**JEQ12_002756 (Endoplasmic reticulum protein SC65), Ovis aries [A0A836D1F2]**

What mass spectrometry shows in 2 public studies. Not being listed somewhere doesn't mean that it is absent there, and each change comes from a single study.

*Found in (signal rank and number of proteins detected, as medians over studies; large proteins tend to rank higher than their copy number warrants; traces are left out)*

  liver — no. 1200 of 4800 (1 study)

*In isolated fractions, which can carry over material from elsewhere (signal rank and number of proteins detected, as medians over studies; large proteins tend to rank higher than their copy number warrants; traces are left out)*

  amniotic epithelial cells, microvesicle-depleted culture medium — no. 230 of 2100 (1 study)
  amniotic epithelial cells, culture medium — no. 280 of 2400 (1 study)